== SNX1 Sorting nexin-1 in Gallus gallus ==

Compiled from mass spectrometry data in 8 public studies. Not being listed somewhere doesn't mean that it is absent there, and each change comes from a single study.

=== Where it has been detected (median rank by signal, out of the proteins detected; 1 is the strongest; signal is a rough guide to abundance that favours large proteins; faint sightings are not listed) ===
* embryonic fibroblasts: rank 330 of 2300 (1 study)
* bursa of Fabricius (Gallus gallus with Reticuloendotheliosis virus): rank 590 of 5600 (1 study)
* midbrain: rank 780 of 5800 (1 study)
* DT40 cells: rank 1200 of 5100 (2 studies, 850 to 1600)
* chondrogenic micromass culture: rank 2000 of 5900 (1 study)
* liver: rank 2100 of 5300 (1 study)
* brain: rank 2300 of 6300 (1 study)